**IKZF1 (DNA-binding protein Ikaros), Gallus gallus**

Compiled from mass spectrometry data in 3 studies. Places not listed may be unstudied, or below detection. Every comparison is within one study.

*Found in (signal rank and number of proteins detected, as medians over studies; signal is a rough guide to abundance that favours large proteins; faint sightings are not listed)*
bursa of Fabricius (Gallus gallus with Reticuloendotheliosis virus): #1500 of 5600 (1 study)
DT40 cells: #2400 of 5100 (2 studies, 1500 to 3400)

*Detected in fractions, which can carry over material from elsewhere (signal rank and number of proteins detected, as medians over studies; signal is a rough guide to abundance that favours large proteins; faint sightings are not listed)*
DT40 cells, chromatin: #160 of 4200 (1 study)